## Schizosaccharomyces pombe Pyrroline-5-carboxylate reductase (pro3)

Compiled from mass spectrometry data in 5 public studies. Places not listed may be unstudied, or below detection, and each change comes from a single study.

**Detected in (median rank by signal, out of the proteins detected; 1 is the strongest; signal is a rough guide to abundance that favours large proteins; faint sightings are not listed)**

  cultured cells — #600 of 1800 (4 studies, 380 to 840)

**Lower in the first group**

  fission yeast p41-nmt1:slp1 cells grown in EMM; thiamine (6 h, slp1 repression) vs 0 h: 1.8-fold (n=4)
  Schizosaccharomyces pombe whole-cell lysates; phosphate-free medium for 12 h vs before starvation: 1.4-fold
  Schizosaccharomyces pombe whole-cell lysates; phosphate-free medium for 24 h vs before starvation: 1.7-fold